Danio rerio sardh Sarcosine dehydrogenase

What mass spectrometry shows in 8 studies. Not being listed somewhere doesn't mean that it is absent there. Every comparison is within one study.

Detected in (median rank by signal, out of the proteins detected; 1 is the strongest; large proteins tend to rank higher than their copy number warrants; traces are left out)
- liver  #190 of 3000 (2 studies, 130 to 250)
- gut  #85 of 480 (1 study)
- embryo  #310 of 1500 (1 study)
- larval trunk  #2500 of 5700 (1 study)
- eye  #1800 of 2700 (1 study)
- atrium  #2800 of 5300 (1 study)
- sperm  #2700 of 4700 (1 study)
- ventricle  #3400 of 5000 (1 study)